**ygeY – Uncharacterized protein YgeY, Escherichia coli**

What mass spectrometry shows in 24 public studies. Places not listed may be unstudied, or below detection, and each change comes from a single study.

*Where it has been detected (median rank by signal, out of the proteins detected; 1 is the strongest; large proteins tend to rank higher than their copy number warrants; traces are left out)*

adhered cells [rank 240 of 950 (1 study)]
biofilm [rank 570 of 2100 (2 studies, 330 to 810)]
cultured cells (Escherichia coli with Piromyces finnis) [rank 590 of 1600 (1 study)]
cultured cells [rank 800 of 2000 (18 studies, middle half 390 to 1100)]
cultured cells (Escherichia coli with Escherichia phage hildybeyeler) [rank 1200 of 2400 (1 study)]

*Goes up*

human serum vs RPMI medium, 2 h, in Escherichia coli clinical strain MS14387 cells: 2.2-fold (n=6)
tusA deletion vs wild type, in Escherichia coli BW25113 cells grown anaerobically in LB with nitrate: 33-fold (n=3)
mnmA deletion vs wild type, in Escherichia coli BW25113 cells grown anaerobically in LB with nitrate: 1.5-fold (n=3)
corramycin (0.125x MIC) vs DMSO, in Escherichia coli ATCC 25922 cells grown in LB to early stationary phase: 3.2-fold (n=4)

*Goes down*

soft HA gel (44 Pa) vs stiffer HA gel (2 kPa), in Escherichia coli K-12 cells adhered for 3 h to hyaluronic acid hydrogels: 4.4-fold (n=3)
periplasmic hGH production (DsbA signal peptide) vs empty vector, in Escherichia coli W3110 Δrha cells carrying a rhamnose-inducible expression vector, grown in LB: 13-fold (n=3)
periplasmic hGH production (Hbp signal peptide) vs empty vector, in Escherichia coli W3110 Δrha cells carrying a rhamnose-inducible expression vector, grown in LB: 19-fold (n=3)
periplasmic hGH production (OmpA signal peptide) vs empty vector, in Escherichia coli W3110 Δrha cells carrying a rhamnose-inducible expression vector, grown in LB: 4.6-fold (n=3)
periplasmic hGH production (PhoA signal peptide) vs empty vector, in Escherichia coli W3110 Δrha cells carrying a rhamnose-inducible expression vector, grown in LB: 3.7-fold (n=3)
90 min outgrowth vs stationary phase (0 min), in Escherichia coli K-12 cells growing in LB: 21-fold (n=2)
nitroxoline-resistant mutant M7 vs wild type, in Escherichia coli ATCC 25922 grown to early stationary phase in Mueller-Hinton broth: 2.2-fold (n=4)
lon E240K suppressor vs rnpA49 parent, both at 30 C, in Escherichia coli K-12 MG1655 cultures: 2.5-fold (n=2)
lon E240K suppressor vs rnpA49 parent, both at 40 C, in Escherichia coli K-12 MG1655 cultures: 1.9-fold (n=2)
2,2'-dipyridyl (iron chelation) vs no chelator, in tusA deletion, in Escherichia coli BW25113 cells grown anaerobically in LB with nitrate: 55-fold (n=3)
stationary phase (22 h) vs exponential phase (3 h), in Escherichia coli BLR(DE3) cells grown in Luria Bertani broth: 2.1-fold (n=5)
tolC ybjP double deletion vs wild type, stationary phase, in Escherichia coli BW25113 cells grown in Mueller Hinton broth, stationary phase: 4.5-fold (n=3)
tsp deletion vs wild type, in Escherichia coli K-12 MG1655 cells in late stationary phase LB culture: 1.9-fold (n=3)